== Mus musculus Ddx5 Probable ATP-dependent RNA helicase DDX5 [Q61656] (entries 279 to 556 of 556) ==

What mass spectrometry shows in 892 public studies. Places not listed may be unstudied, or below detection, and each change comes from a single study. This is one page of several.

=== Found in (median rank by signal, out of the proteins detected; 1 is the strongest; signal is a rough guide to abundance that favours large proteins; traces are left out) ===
  cortex	rank 480 of 2500 (3 studies, 420 to 1100)
  pancreas	rank 670 of 4800 (4 studies, 400 to 880)
  striatum	rank 660 of 4700 (11 studies, middle half 590 to 790)
  8-cell embryo	rank 430 of 1900 (4 studies, 310 to 620)
  ileum	rank 390 of 1600 (3 studies, 260 to 740)
  cardiomyocytes	rank 620 of 3900 (2 studies, 510 to 730)
  sciatic nerve	rank 830 of 6400 (5 studies, 380 to 1100)
  kidney abscess (Mus musculus with Staphylococcus aureus)	rank 480 of 2100 (1 study)
  aorta	rank 630 of 3600 (5 studies, 560 to 1400)
  liver	rank 720 of 4600 (92 studies, middle half 510 to 1000)
  cortical astrocytes	rank 660 of 3900 (2 studies, 480 to 830)
  circle of Willis	rank 670 of 4000 (1 study)
  synovial fluid	rank 480 of 2000 (1 study)
  frontal cortex	rank 800 of 5400 (2 studies, 630 to 970)
  hypothalamus	rank 690 of 3900 (9 studies, middle half 460 to 840)
  PMJ2-R cells	rank 220 of 370 (1 study)
  gonadal adipose tissue	rank 900 of 6400 (1 study)
  brain interstitial fluid	rank 260 of 510 (1 study)
  kidney cortex	rank 480 of 1800 (1 study)
  granulosa cells	rank 640 of 3200 (1 study)
  ileum (Mus musculus with Schistosoma mansoni)	rank 380 of 1100 (1 study)
  subcutaneous white adipose tissue	rank 910 of 6100 (3 studies, 620 to 1300)
  epididymal white adipose tissue	rank 820 of 4800 (5 studies, 500 to 2200)
  dentate gyrus	rank 740 of 3800 (2 studies, 550 to 920)
  C2C12 myoblasts	rank 500 of 1700 (1 study)
  motor cortex	rank 550 of 2100 (1 study)
  cultured hippocampal neurons	rank 810 of 4400 (1 study)
  heart	rank 770 of 3800 (32 studies, middle half 630 to 1200)
  corpus callosum	rank 900 of 5100 (2 studies, 850 to 940)
  intestinal villus	rank 410 of 1000 (1 study)
  medial prefrontal cortex	rank 620 of 2400 (1 study)
  cornea	rank 410 of 1000 (2 studies, 240 to 580)
  aortic arch	rank 570 of 1900 (2 studies, 250 to 890)
  late 2-cell embryo	rank 940 of 5200 (2 studies, 610 to 1300)
  tendon	rank 720 of 3000 (2 studies, 690 to 740)
  brown adipose tissue	rank 820 of 3800 (12 studies, middle half 660 to 1400)
  intestinal crypt (Paneth cell-enriched)	rank 420 of 1000 (1 study)
  Renca cells	rank 410 of 920 (1 study)
  spinal cord	rank 800 of 3300 (5 studies, 410 to 1300)
  midbrain	rank 1000 of 5100 (1 study)
  4-cell embryo	rank 580 of 1700 (4 studies, 440 to 760)
  Purkinje cells	rank 730 of 2600 (1 study)
  muscle-tendon junction	rank 840 of 3400 (1 study)
  flexor digitorum brevis muscle	rank 590 of 1700 (1 study)
  visceral adipose tissue	rank 1200 of 6300 (2 studies, 680 to 1600)
  soleus muscle	rank 1100 of 4800 (5 studies, 780 to 1700)
  saliva	rank 800 of 2700 (1 study)
  extensor digitorum longus muscle	rank 890 of 3400 (2 studies, 820 to 960)
  nucleus accumbens	rank 640 of 1700 (4 studies, 430 to 820)
  superior mesenteric artery	rank 810 of 2400 (1 study)
  subcutaneous adipose tissue	rank 1300 of 6200 (2 studies, 620 to 2000)
  caudate putamen	rank 660 of 1500 (1 study)
  heart left ventricle	rank 870 of 2500 (6 studies, 310 to 1300)
  kidney tubules	rank 1400 of 6100 (2 studies, 1300 to 1400)
  late 1-cell embryo	rank 1300 of 5200 (2 studies, 900 to 1600)
  intestinal smooth muscle	rank 560 of 960 (1 study)
  lacrimal gland	rank 710 of 1500 (1 study)
  ventral mesencephalon	rank 710 of 1500 (1 study)
  skeletal muscle	rank 1100 of 3500 (14 studies, middle half 790 to 1300)
  oocytes	rank 860 of 2000 (7 studies, 93 to 1800)
  MII oocytes	rank 1400 of 5200 (3 studies, 740 to 1400)
  medial forebrain bundle	rank 750 of 1500 (1 study)
  quadriceps muscle	rank 1100 of 3100 (3 studies, 1100 to 1300)
  1-cell embryo	rank 980 of 2500 (1 study)
  gastrocnemius muscle	rank 1200 of 3400 (5 studies, 1100 to 1800)
  heart infarct border zone	rank 1100 of 2900 (1 study)
  2-cell embryo	rank 910 of 1800 (2 studies, 850 to 960)
  aortic root	rank 1000 of 2400 (1 study)
  oocytes and preimplantation embryos	rank 1100 of 2600 (1 study)
  ear dermis	rank 960 of 2000 (1 study)
  sperm	rank 1500 of 4200 (3 studies, 430 to 1800)
  ventral tegmental area	rank 1600 of 3200 (1 study)
  tibialis anterior muscle	rank 1200 of 2000 (3 studies, 390 to 1200)
  full-grown oocytes	rank 1600 of 3200 (2 studies, 1300 to 1900)
  cerebrospinal fluid	rank 1400 of 2200 (1 study)
  lens fiber cells	rank 1500 of 2300 (1 study)

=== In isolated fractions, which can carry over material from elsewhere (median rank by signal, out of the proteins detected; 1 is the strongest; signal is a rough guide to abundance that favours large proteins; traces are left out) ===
  RAW264.7 cells, phagosomes	rank 2 of 2800 (1 study)
  embryonic stem cells, nuclear extract	rank 12 of 3200 (2 studies, 7 to 16)
  liver, pericentric heterochromatin	rank 10 of 2100 (1 study)
  brain, pericentric heterochromatin	rank 12 of 2800 (1 study)
  liver, nucleus	rank 13 of 2800 (1 study)
  C2C12 cells, nucleus	rank 19 of 5800 (1 study)
  early differentiated embryonic stem cells, chromatin	rank 17 of 4200 (1 study)
  epiblast stem cells, chromatin	rank 20 of 4000 (1 study)
  embryonic stem cells, chromatin	rank 18 of 3400 (6 studies, 6 to 48)
  embryonic stem cells, nucleus	rank 23 of 4200 (3 studies, 17 to 68)
  brain, nucleus	rank 24 of 3100 (1 study)
  pachytene/diplotene/diakinesis spermatocytes, chromatin	rank 21 of 2000 (1 study)
  pluripotent stem cells, chromatin	rank 35 of 5600 (1 study)
  embryonic fibroblasts, chromatin gradient fraction 2	rank 21 of 1900 (1 study)
  forebrain excitatory neurons, nucleus	rank 28 of 2100 (1 study)
  bone marrow-derived dendritic cells, phagosomes	rank 29 of 2300 (1 study)
  iKras PDAC cells, RNA-bound proteins (OOPS interface)	rank 31 of 2200 (1 study)
  embryonic fibroblasts, chromatin gradient fraction 4	rank 29 of 1900 (1 study)
  embryonic fibroblasts, chromatin gradient fraction 3	rank 30 of 990 (1 study)
  leptotene/zygotene spermatocytes, chromatin	rank 46 of 1700 (1 study)
  induced regulatory T cells, cell surface	rank 58 of 2400 (1 study)
  liver, extracellular matrix	rank 65 of 2800 (1 study)
  J774 macrophages, light membranes	rank 73 of 3100 (1 study)
  spleen, integral membranes	rank 62 of 2200 (1 study)
  retina outer nuclear layer, outer nuclear layer	rank 75 of 3200 (1 study)
  retina, membranes	rank 68 of 2600 (2 studies, 40 to 97)
  embryonic stem cells, cytosol	rank 81 of 3300 (1 study)
  Neuro-2a cells, insoluble fraction	rank 47 of 800 (1 study)
  bone marrow-derived macrophages, phagosomes	rank 83 of 2100 (1 study)
  MIN6 cells, extracellular vesicles	rank 59 of 1100 (1 study)
  C2C12 cells, cytoplasm	rank 160 of 6900 (1 study)
  liver, nuclear extract	rank 160 of 6500 (1 study)
  stem cells, chromatin	rank 130 of 4300 (1 study)
  bone marrow, membranes	rank 190 of 8500 (1 study)
  embryonic stem cells, mitotic chromosomes	rank 130 of 3100 (1 study)
  mesothelial cells, membranes	rank 190 of 6000 (1 study)
  bone marrow, cytoplasm	rank 220 of 7300 (1 study)
  liver, post-nuclear supernatant	rank 160 of 3800 (1 study)
  hepatic stellate cells, membranes	rank 160 of 3900 (1 study)
  B16-F10 cells, protein aggregates	rank 98 of 1400 (1 study)
  MH-S cells, extracellular vesicles	rank 180 of 4300 (1 study)
  embryonic stem cells, ribosome pellet	rank 78 of 730 (1 study)
  lung, nuclear extract	rank 250 of 7400 (1 study)
  kidney, nuclear extract	rank 260 of 7200 (1 study)
  spinal cord, insoluble fraction	rank 200 of 3800 (1 study)
  embryonic stem cells, ribosome-associated proteins	rank 88 of 730 (1 study)
  small intestinal epithelial cells, cytosol	rank 240 of 4900 (1 study)
  small intestinal epithelial cells, membranes	rank 270 of 6400 (1 study)
  testis, 80S ribosomes	rank 130 of 1400 (1 study)
  iKras PDAC cells, OOPS organic phase	rank 180 of 2600 (1 study)
  brain microvessels, microvascular fragments	rank 350 of 9100 (1 study)
  SCLC cells, extracellular vesicles	rank 180 of 2300 (1 study)
  E0771 LM2 cells, plasma membrane	rank 220 of 3300 (1 study)
  pancreatic ductal adenocarcinoma cells, integrin adhesion complexes	rank 79 of 420 (1 study)
  splenic dendritic cells, intracellular compartment	rank 160 of 1500 (1 study)
  Engelbreth-Holm-Swarm sarcoma, extracellular matrix	rank 170 of 1600 (1 study)
  hepatic stellate cells, cytosol	rank 240 of 3100 (1 study)
  cytotoxic T cells, extracellular vesicles	rank 180 of 1500 (1 study)
  splenic dendritic cells, plasma membrane	rank 180 of 1400 (1 study)
  heart left ventricle, soluble fraction	rank 300 of 3800 (1 study)
  kidney, extracted fraction	rank 240 of 2300 (1 study)
  frontal cortex, synaptosomes	rank 280 of 3000 (1 study)
  embryonic tissues, ribosomes	rank 120 of 570 (1 study)
  macrophages, ribosomes	rank 210 of 1400 (1 study)
  cerebral cortex, synaptic fraction	rank 230 of 1700 (1 study)
  brain endothelial cells, culture medium	rank 260 of 2000 (1 study)
  heart, decellularized extracellular matrix	rank 300 of 2600 (1 study)
  pancreas, soluble fraction	rank 380 of 4000 (1 study)
  Neuro-2a cells, soluble fraction	rank 210 of 1300 (1 study)
  cortical neuron soma, soma	rank 490 of 5800 (1 study)
  brain endothelial cells, extracellular vesicles	rank 450 of 4900 (1 study)
  mesothelial cells, cytosol	rank 420 of 4200 (1 study)
  RAW264.7 osteoclast-like cells, extracellular vesicles	rank 160 of 610 (1 study)
  pancreas, extracellular matrix-enriched fraction	rank 230 of 1200 (1 study)
  cerebral cortex, synaptoneurosomes	rank 660 of 8600 (1 study)
  brown adipose tissue, mitochondria	rank 470 of 4300 (1 study)
  primary hepatocytes, insoluble fraction	rank 340 of 2200 (1 study)
  tail tendon, soluble fraction	rank 400 of 2600 (1 study)
  prostate dorsolateral lobe, extracellular matrix	rank 270 of 1200 (1 study)
  cerebral cortex, cytosol	rank 720 of 8200 (1 study)
  retina photoreceptor segments, photoreceptor segments	rank 460 of 3000 (1 study)
  gonadal white adipocytes, culture medium	rank 690 of 6900 (1 study)
  GT1-7 cells, mitochondria	rank 490 of 3400 (1 study)
  T-cell blasts, T-cell immunological synaptosomes	rank 480 of 3300 (1 study)
  MC38 cells, culture medium	rank 350 of 1800 (1 study)
  neocortex, polysomes	rank 380 of 2000 (1 study)
  GT1-7 cells, light organelle pellet	rank 530 of 3500 (1 study)
  hippocampus, cytosol	rank 800 of 7800 (1 study)
  dermal microvascular endothelial cells, extracellular vesicles	rank 540 of 3300 (1 study)
  gastrocnemius muscle, soluble fraction	rank 620 of 4300 (1 study)
  bone marrow neutrophils, neutrophil extracellular traps	rank 650 of 4600 (1 study)
  heart, membranes	rank 680 of 4900 (1 study)
  liver, cytoplasm	rank 790 of 6600 (1 study)
  blood plasma, extracellular vesicles	rank 390 of 1500 (1 study)
  cancer-associated fibroblasts, culture medium	rank 600 of 3400 (1 study)
  intestinal organoids, mitochondria	rank 540 of 2700 (1 study)
  brain, membranes	rank 630 of 3700 (2 studies, 250 to 1000)
  lung, soluble fraction	rank 470 of 1900 (1 study)
  T-cell blasts, exosomes	rank 620 of 3100 (1 study)
  neocortex, 80S ribosomes	rank 530 of 2200 (1 study)
  pancreatic cancer cells, culture medium	rank 610 of 2800 (1 study)
  lung, insoluble fraction	rank 570 of 2000 (1 study)
  8661 pancreatic cancer cells, culture medium	rank 680 of 2600 (1 study)
  bone marrow neutrophils, neutrophil extracellular traps (Mus musculus with SFTS virus)	rank 880 of 4200 (1 study)
  brown adipocytes, mitochondria	rank 780 of 3200 (1 study)
  hippocampus, synaptosomes	rank 1200 of 8100 (1 study)
  liver, membranes	rank 830 of 3500 (1 study)
  embryonic fibroblasts, membranes	rank 900 of 3700 (1 study)
  primary myoblasts, cytoplasm	rank 930 of 3800 (1 study)
  cerebellum, synaptic membranes	rank 830 of 3000 (1 study)
  striatum, synaptosomes	rank 1300 of 7800 (1 study)
  cerebral cortex, synaptosomes	rank 1400 of 8100 (1 study)
  astrocytes, culture medium	rank 930 of 3400 (1 study)
  brain, synaptoneurosomes	rank 1100 of 4300 (1 study)

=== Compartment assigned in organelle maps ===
  nucleus, non-chromatin	E14TG2a cells
  nucleus	liver

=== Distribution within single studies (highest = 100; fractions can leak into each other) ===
  blastocyst 100, morula 27, 8-cell embryo 5, 4-cell embryo 5, down to metaphase II oocytes 1
  spleen 100, cerebellum 67, telencephalon 51, lung 50, down to heart 38
  thymus 100, spleen 76, lung 9, kidney 4
  blastocyst 100, morula 72, 8-cell embryo 45, 4-cell embryo 27, down to late 1-cell embryo 15
  microglia 100, cultured microglia 34, BV-2 cells 28
  bone marrow 100, lung 62, large intestine 61, brain 59, down to heart 19
  paw skin 100, dorsal root ganglion 95, sciatic nerve 61, dorsal spinal cord 46
  fractions of neural stem cells: nucleus 100, whole 33, cytosol 25
  cerebellum 100, olfactory bulb 61, frontal cortex 56, septum 52, down to striatum 41
  fractions of 4T1 cells: small extracellular vesicles 100, large extracellular vesicles 90, blebbisomes 77, 2800 g pellet 54, down to motile vesicles 7

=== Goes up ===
  8-cell embryo vs 4-cell embryo [mouse oocytes and preimplantation embryos]: 1.7× (n=3)
  trametinib plus nintedanib (3 days) vs untreated [secreted proteins in concentrated culture supernatant of mouse 9091 pancreatic cancer cells]: 1.9× (n=3)
  trametinib plus nintedanib (7 days) vs untreated [secreted proteins in concentrated culture supernatant of mouse 9091 pancreatic cancer cells]: 2.5× (n=3)
  angiotensin II infusion vs saline [aorta segments of adult male Apoe-/- mice]: 2.7× (n=48)
  activated vs naive [primary B cells from mouse lymph nodes]: 2.6× (n=3)
  LPS and IL-4 (24 h) vs naive [CD19+ B cells sorted from lymph nodes of adult C57BL/6 mice]: 1.7× (n=3)
  anti-IgM (40 h) vs naive [B cells purified from lymph nodes of adult C57BL/6 mice]: 1.7× (n=3)
  anti-IgM + anti-CD40 (40 h) vs naive [B cells purified from lymph nodes of adult C57BL/6 mice]: 1.7× (n=3)
  blastocyst vs full-grown oocyte [blastocysts from C57BL/6J female x PWK/PhJ male mice, cultured in vitro from 8-cell embryos vs full-grown oocytes of C57BL/6J female mice]: 18× (n=2)
  NAE1 knockout vs wild type [activated CD8+ T cells from mice]: 1.6× (n=4)
  neonatal vs normal-hearing adult [cochleae of male BALB/c mice vs cochleae of adult male BALB/c mice]: 1.8× (n=3)
  DSS colitis day 80 vs healthy [decellularized extracellular matrix of colon from mice]: 1.5× (n=5)
  Citrobacter rodentium infection (14 days) vs uninfected, in epithelial Dhps-deleted mice [isolated colonic epithelial cells of mice]: 1.5× (n=3)
  4 weeks high-fat diet then 4 weeks chow vs 8 weeks regular chow [epididymal visceral white adipose tissue of mice]: 2× (n=5)
  hypoxia (10% O2) 24 h vs normoxia [mouse HL-1 cardiomyocyte cells]: 1.6× (n=3)
  wild-type Citrobacter rodentium infection vs uninfected [intestinal epithelial cells isolated from the colon of mice]: 1.3× (n=2)
  unilateral ureteral obstruction vs sham operation [kidney of adult mice]: 1.5× (n=5)
  DEN-induced tumor vs saline-treated liver [mitochondria isolated from liver of adult C3H/HeJ mice]: 3.3× (n=8)
  DEN-induced tumor vs nontumor tissue of DEN-treated mice [mitochondria isolated from liver of adult C3H/HeJ mice]: 3.5× (n=9)
  SEKI melanoma xenograft cachexia vs tumour-free controls, females [liver of BALB/c nude mice]: 1.3× (n=2)
  MYC-driven hepatocellular carcinoma (MYC on) vs normal liver (MYC off) [liver of LAP-tTA/tetO-MYC mice]: 2.8× (n=9)
  high-fat diet vs regular chow diet, 3 months [liver of Ldlr-deficient mice]: 1.6× (n=6)
  osmotic stress (sucrose 450 mosm/L, 24 h) vs control medium, both mock transfected [mouse embryonic fibroblast (MEF) cells]: 1.7× (n=5)
  osmotic stress (sucrose 450 mosm/L, 24 h) vs control medium, both Bpgm knockdown [mouse embryonic fibroblast (MEF) cells]: 1.7× (n=5)
  4F mini-oocytes (day 21) vs in vivo fully grown oocytes [oocyte-like cells (mini-oocytes) induced in culture from mouse embryonic stem cells vs fully grown oocytes collected from ovaries of mice]: 10× (n=3)
  8F mini-oocytes (day 21) vs in vivo fully grown oocytes [oocyte-like cells (mini-oocytes) induced in culture from mouse embryonic stem cells vs fully grown oocytes collected from ovaries of mice]: 6.1× (n=3)
  morula vs 8-cell embryo [mouse oocytes and pre-implantation embryos, zona pellucida removed]: 4.9× (n=2)
  24 h activation with anti-CD3/CD28 vs resting, young mice [naive CD4+ T cells purified from spleens of mice]: 1.5× (n=3)
  Padi6 homozygous knockout vs Padi6 heterozygous [germinal vesicle oocytes of Padi6 mutant mice]: 1.5× (n=3)
  24 h 2D culture of primary hepatocytes vs whole liver [primary hepatocytes isolated from liver of adult male C57BL/6NTac mice and 2D-cultured vs liver of adult male C57BL/6NTac mice]: 2× (n=8)
  DMXAA (4 h) vs DMSO [serum-free conditioned medium of mouse RAW264.7 macrophage cells]: 3× (n=3)
  spared nerve injury vs sham surgery, 14 days after [sciatic nerve of 4-week-old male mice]: 1.6× (n=6)
  early pachytene vs zygotene spermatocytes [sorted male germ cells from mouse testis]: 3.6× (n=3)
  R6/2 vs non-carrier, both with astrocyte-targeted ZFP [striatum of mice]: 1.7× (n=3)
  smooth muscle-specific LRP1 knockout vs wild type [superior mesenteric artery of 14-week-old mice]: 1.6× (n=4)
  corneal abrasion (18 h) vs basal, in Pax6+/+ mice [tears of adult female mice]: 1.8× (n=5)

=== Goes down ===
  low-quality vs standard-quality feeder layer, medium at 16 h [conditioned medium of lethally irradiated mouse 3T3-J2 fibroblast feeder cells]: 2.5× (n=3)
  quizartinib (24 h) vs untreated [mouse Ba/F3 cells expressing FLT3-ITD with the insertion in the juxtamembrane domain]: 2× (n=4)
  quizartinib (24 h) vs untreated [mouse Ba/F3 cells expressing FLT3-ITD with the insertion in the tyrosine kinase domain]: 1.7× (n=4)
  4 weeks vs 1 week of age [brain of C57BL/6J mice]: 1.8× (n=9)
  cycloheximide (12 h) vs untreated (12 h) [cultured early preimplantation embryos of mice]: 2.4× (n=2)
  day 4 neutrophils vs day 0 progenitors, control cells [neutrophils differentiated from mouse Hoxb8 cells for 4 days vs mouse Hoxb8 cell-derived progenitors, before differentiation]: 2.3× (n=3)
  high-fat diet-induced obesity vs chow-fed control [inguinal white adipose tissue of adult male C57BL/6J mice]: 1.7× (n=5)
  differentiated enterocyte-like state (Wnt inhibition with IWP-2) vs crypt-like state (Wnt stimulation with CHIR99021) [mini-gut organoids grown from mouse Lgr5+ intestinal stem cells in Matrigel]: 1.8× (n=3)
  differentiated (Wnt inhibition, IWP-2) vs crypt-like (Wnt stimulation, CHIR99021) [mini-gut organoids grown in Matrigel from mouse Lgr5+ intestinal stem cells]: 1.8× (n=3)
  4 weeks vs 1 week of age [kidney of C57BL/6J mice]: 1.6× (n=10)
  APP NL-G-F knock-in vs wild type, 12 months old [CD11b-positive microglia isolated from cerebrum of mice]: 1.5× (n=3)
  valinomycin vs vehicle [mouse NIH-3T3 fibroblasts]: 2× (n=3)
  valinomycin with oleic acid vs valinomycin alone [mouse NIH-3T3 fibroblasts]: 2.4× (n=3)
  postnatal day 15 vs day 10 [oocytes isolated from mouse ovaries]: 3.4× (n=6)
  postnatal day 21 vs day 15 [oocytes isolated from mouse ovaries]: 2.3× (n=6)
  zygotene vs leptotene spermatocytes [sorted male germ cells from mouse testis]: 4.1× (n=3)

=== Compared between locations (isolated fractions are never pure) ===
  MoVes vs small EVs [extracellular vesicles from mouse 4T1 breast cancer cells]: 12× lower (n=3)
  MoVes vs large EVs [extracellular vesicles from mouse 4T1 breast cancer cells]: 15× lower (n=3)
  brain capillary fraction vs whole brain lysate [Mus musculus]: 2× higher (n=4)
  isolated brain endothelial cells vs full brain tissue [Mus musculus]: 2.3× higher (n=4)
  cerebellum vs hippocampus, males [Mus musculus synaptic membranes]: 1.7× higher (n=4)
  cerebellum vs frontal cortex [Mus musculus]: 1.7× higher (n=8)
  GFP-positive interneurons vs GFP-negative cells, both from sham mice [Mus musculus]: 1.6× higher (n=6)
  dentate gyrus granule cells vs CA pyramidal cells [Mus musculus]: 1.9× higher (n=2)
  dorsal spinal cord vs dorsal root ganglia [Mus musculus]: 2× lower (n=6)
  kidney vs liver, ZT4 [Mus musculus nuclear extract]: 1.8× lower (n=3)
  lung vs liver [Mus musculus membranes]: 5.6× higher (n=3)
  lung vs liver, ZT7 [Mus musculus nuclear extract]: 1.9× lower (n=3)
  nucleus vs whole cell input [mouse neural stem cells]: 3.1× higher (n=4)
  nucleus vs cytosol [mouse neural stem cells]: 4× higher (n=4)
  outer nuclear layer vs photoreceptor segments, in control mice [Mus musculus]: 6.5× higher (n=6)
  TIS vs parental cell lysate [Mus musculus T-cell blasts]: 7.1× lower (n=3)
  exosomes vs parental cell lysate [Mus musculus T-cell blasts]: 7.5× lower (n=3)
  TIS vs parental cell lysate [Mus musculus T-cell blasts]: 4.2× lower (n=3)
  exosomes vs parental cell lysate [Mus musculus T-cell blasts]: 4× lower (n=3)

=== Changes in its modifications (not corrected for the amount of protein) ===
  S480 phosphorylation (Q61656): EPO vs untreated, wild-type JAK2 [mouse Ba/F3 pro-B cells expressing JAK2]: 2.6× higher (n=4)
  S480 phosphorylation (Q61656): ruxolitinib and EPO vs EPO alone, wild-type JAK2 [mouse Ba/F3 pro-B cells expressing JAK2]: 3.6× lower (n=4)
  S5 phosphorylation (Q61656): Ybx1 shRNA knockdown vs non-targeting shRNA [mouse Ba/F3 pro-B cells expressing JAK2 V617F]: quantified only in Ybx1 knockdown (n=4)
  S519 phosphorylation (Q61656): high KCl (56 mM, 5 min) vs low KCl (5.6 mM, 5 min) [cultured hippocampal neurons from mouse embryos (DIV21)]: 1.8× higher (n=4)
  S6 phosphorylation (Q61656): JAK2 V617F vs wild-type JAK2, both untreated [mouse Ba/F3 pro-B cells expressing JAK2]: 1.9× lower (n=4)